NID1 Nidogen 1 in Sus scrofa

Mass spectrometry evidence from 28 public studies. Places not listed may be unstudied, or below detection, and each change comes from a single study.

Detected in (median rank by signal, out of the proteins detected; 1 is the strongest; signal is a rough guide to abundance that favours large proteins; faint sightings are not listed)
* glomerulus  #49 of 1400 (1 study)
* artery  #110 of 2100 (1 study)
* longissimus dorsi muscle  #220 of 5100 (1 study)
* lung lower lobe  #180 of 3200 (1 study)
* breast  #150 of 2200 (1 study)
* lung upper lobe  #200 of 2900 (1 study)
* kidney  #290 of 3300 (1 study)
* lung  #350 of 4200 (2 studies, 120 to 590)
* endometrium  #390 of 5100 (1 study)
* small intestine submucosa  #210 of 1300 (1 study)
* heart left ventricle  #320 of 2400 (2 studies, 260 to 380)
* lung  #350 of 2800 (2 studies, 160 to 540)
* heart  #350 of 2400 (1 study)
* skeletal muscle  #340 of 1900 (2 studies, 290 to 380)
* fermented sausage (Sus scrofa with Lactococcus lactis)  #370 of 1900 (1 study)
* cerebrospinal fluid  #240 of 740 (1 study)
* vocal fold  #360 of 1600 (1 study)
* blood plasma  #320 of 1000 (1 study)
* pancreas  #810 of 6500 (2 studies, 380 to 1200)
* pituitary gland  #820 of 6400 (1 study)
* anterior pituitary cells  #1100 of 6400 (1 study)
* right ventricle  #1700 of 5000 (1 study)
* granulosa cells  #1400 of 3100 (1 study)
* liver  #2100 of 5600 (1 study)
* left atrium  #2100 of 5200 (1 study)
* left ventricle  #2100 of 5000 (1 study)
* caudate nucleus  #2100 of 5100 (1 study)
* right atrium  #2400 of 5200 (1 study)

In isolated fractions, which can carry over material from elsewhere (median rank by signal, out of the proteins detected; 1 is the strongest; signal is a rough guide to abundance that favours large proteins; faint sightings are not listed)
* heart, extracellular matrix  #52 of 530 (1 study)
* stomach, extracellular matrix  #80 of 560 (1 study)
* breast, decellularized extracellular matrix  #130 of 1300 (1 study)
* small intestine, extracellular matrix  #120 of 700 (1 study)
* small intestine, decellularized extracellular matrix  #120 of 730 (1 study)
* artery, decellularized extracellular matrix  #230 of 2400 (1 study)
* stomach, decellularized extracellular matrix  #90 of 310 (1 study)
* blood plasma, depleted of abundant proteins  #280 of 1100 (1 study)

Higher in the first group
* abdominal sepsis with early APRV vs sham laparotomy — blood plasma of female Yorkshire pigs depleted of abundant proteins, 36 h into the experiment — 1.7x (n=4)

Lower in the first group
* 6 months vs 0 months old, large-body Lijiang pigs — longissimus dorsi muscle of large-body Lijiang pigs — 2.3x (n=3)
* Duchenne muscular dystrophy model (DMD exon 52 deletion) vs wild type — skeletal muscle (tibialis cranialis) of 3.5-month-old pigs — 1.8x (n=3)

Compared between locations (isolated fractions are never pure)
* right atrium vs right ventricle — heart tissue biopsies of pigs — 2.1x lower (n=3)